Title: YPTC5 (GTP-binding protein YPTC5), Chlamydomonas reinhardtii

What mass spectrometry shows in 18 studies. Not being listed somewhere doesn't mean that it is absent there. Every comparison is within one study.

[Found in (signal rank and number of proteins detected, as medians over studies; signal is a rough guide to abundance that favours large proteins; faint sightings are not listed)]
- cultured cells: rank 1000 of 2700 (16 studies, middle half 910 to 1100)

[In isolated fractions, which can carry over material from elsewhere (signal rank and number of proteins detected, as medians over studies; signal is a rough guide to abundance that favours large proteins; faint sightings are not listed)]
- cultured cells, lipid droplets: rank 41 of 390 (1 study)
- cultured cells, thylakoid membranes: rank 380 of 1300 (1 study)